== Mus musculus Cacng3 Voltage-dependent calcium channel gamma-3 subunit ==

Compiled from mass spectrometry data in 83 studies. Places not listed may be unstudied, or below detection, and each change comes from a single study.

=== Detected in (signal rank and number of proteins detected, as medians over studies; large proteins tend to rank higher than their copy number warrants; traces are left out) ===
- medial prefrontal cortex	no. 840 of 2400 (1 study)
- cerebral cortex	no. 1500 of 5600 (10 studies, middle half 1300 to 2100)
- cortex	no. 1600 of 4200 (1 study)
- brain	no. 2000 of 5600 (26 studies, middle half 1700 to 3200)
- frontal cortex	no. 2000 of 5400 (2 studies, 1200 to 2800)
- striatum	no. 2400 of 6100 (6 studies, 770 to 4200)
- prefrontal cortex	no. 2600 of 5600 (4 studies, 1300 to 2700)
- hippocampus	no. 2600 of 5400 (20 studies, middle half 2300 to 3200)
- corpus callosum	no. 3000 of 5100 (2 studies, 2900 to 3000)
- retina	no. 3300 of 6100 (5 studies, 2000 to 4000)
- thalamus	no. 6000 of 8800 (1 study)
- kidney	no. 7000 of 11000 (1 study)

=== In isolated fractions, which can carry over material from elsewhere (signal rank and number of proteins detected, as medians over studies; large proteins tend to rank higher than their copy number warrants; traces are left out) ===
- hippocampus, synaptosomes	no. 820 of 5000 (1 study)
- prefrontal cortex, synaptic membranes	no. 810 of 3100 (1 study)
- cerebral cortex, synaptosomes	no. 1300 of 8100 (1 study)
- brain, synaptoneurosomes	no. 1000 of 4300 (1 study)

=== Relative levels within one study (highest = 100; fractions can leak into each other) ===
- brain 100, kidney 14, liver 12
- cerebral cortex 100, hippocampus 42, cerebellum 15
- frontal cortex 100, hippocampus 48, olfactory bulb 41, striatum 19, down to cerebellum 5

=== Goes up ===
- brain of C57BL/6J mice | 4 weeks vs 1 week of age | 7.3-fold (n=9)

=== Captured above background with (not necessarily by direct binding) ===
- streptavidin pull-downs of biotinylated proteins from isolated cortical blood vessels of adult mice with astrocyte-specific AAV expression | astrocyte TurboID endfoot pull-down vs tdTomato control pull-down, both LPS-injected | quantified only in TurboID LPS (n=3)
- streptavidin pull-downs of biotinylated proteins from mouse cortical neurons | PSD95 turboID vs cytosolic turboID | 6.2-fold (n=2)
- streptavidin pull-downs of biotinylated proteins from mouse cortical neurons | PSD95 turboID vs no turboID | 3.4-fold (n=2)
- biotinylated proteins captured from hippocampal CA1 pyramidal neurons of mice | PSD95 intrabody-TurboID vs control TurboID, wild-type mice, 1 month | 10-fold (n=4)
- biotinylated proteins captured from hippocampal CA1 pyramidal neurons of mice | PSD95 intrabody-TurboID vs control TurboID, AppNL-G-F mice, 1 month | 12-fold (n=4)
- biotinylated proteins captured from hippocampal CA1 pyramidal neurons of mice | PSD95 intrabody-TurboID vs control TurboID, wild-type mice, 6 months | 8.8-fold (n=4)
- biotinylated proteins captured from hippocampal CA1 pyramidal neurons of mice | PSD95 intrabody-TurboID vs control TurboID, AppNL-G-F mice, 6 months | 7.8-fold (n=4); this study has 3 more such comparisons
- anti-FLAG pull-downs from hippocampus of P150 mice | PSD95-FLAG pull-down vs no-FLAG control | quantified only in P150 hippocampus WT (n=3)
- streptavidin pull-downs from somatosensory cortex of Tlx3-Cre mice (layer 5 IT neurons) | PSD-targeted TurboID vs no TurboID | 7.4-fold (n=2)
- streptavidin pull-downs from somatosensory cortex of Tlx3-Cre mice (layer 5 IT neurons) | PSD-targeted TurboID vs cytoplasmic TurboID | 5.6-fold (n=3)
- streptavidin pull-downs from somatosensory cortex of Sim1-Cre mice (layer 5 PT neurons) | PSD-targeted TurboID vs no TurboID | 4.2-fold (n=2)
- streptavidin pull-downs from somatosensory cortex of Sim1-Cre mice (layer 5 PT neurons) | PSD-targeted TurboID vs cytoplasmic TurboID | 3.8-fold (n=3)

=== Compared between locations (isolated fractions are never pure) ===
- Mus musculus | isolated brain endothelial cells vs full brain tissue | quantified only in Full brain (n=4)
- Mus musculus | cerebellum vs frontal cortex | 18-fold lower (n=8)
- Mus musculus | hippocampus vs cerebral cortex | 2.8-fold lower (n=16)
- Mus musculus | kidney vs brain | 7.2-fold lower (n=2)
- Mus musculus | liver vs brain | 8-fold lower (n=2)

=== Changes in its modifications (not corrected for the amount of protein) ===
- S244 phosphorylation (Q9JJV5): cortex of 4-6 week-old mice | TrkC D240A;D242A knock-in vs wild type | 1.8-fold lower (n=4)
- S244 phosphorylation (Q9JJV5): cultured hippocampal neurons from mouse embryos (DIV21) | high KCl (56 mM, 5 min) vs low KCl (5.6 mM, 5 min) | 2-fold lower (n=4)
- S244 phosphorylation (Q9JJV5): hippocampus of adult male C57BL/6N mice | pilocarpine-induced status epilepticus vs mock treatment, both 24 h after, diazepam given to both | 1.3-fold lower (n=4)
- S248 phosphorylation (Q9JJV5): cultured hippocampal neurons from mouse embryos (DIV21) | high KCl (56 mM, 5 min) vs low KCl (5.6 mM, 5 min) | 1.8-fold lower (n=4)